## Xenopus tropicalis 14-3-3 protein zeta (ywhaz)

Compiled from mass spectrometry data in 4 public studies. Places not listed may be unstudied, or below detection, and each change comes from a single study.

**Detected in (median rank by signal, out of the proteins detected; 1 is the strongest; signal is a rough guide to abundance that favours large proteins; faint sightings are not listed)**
toe tip with claw | rank 44 of 2100 (1 study)
toe tip | rank 79 of 2300 (1 study)
back skin | rank 110 of 2100 (1 study)
embryo | rank 210 of 1900 (1 study)

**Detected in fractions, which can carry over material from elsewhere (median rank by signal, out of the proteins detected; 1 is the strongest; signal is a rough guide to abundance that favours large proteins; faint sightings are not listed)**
skin, stratum corneum | rank 86 of 1200 (1 study)

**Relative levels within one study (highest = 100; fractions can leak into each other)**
toe tip with claw 100, toe tip 45, back skin 42

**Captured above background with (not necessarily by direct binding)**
anti-HA immunoprecipitates from stage 8 Xenopus tropicalis embryos; HA-E2f1 pull-down vs control pull-down: 3.5x (n=2)

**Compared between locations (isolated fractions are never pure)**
Xenopus tropicalis; clawed inner toe tips vs back skin: 2.4x higher (n=3)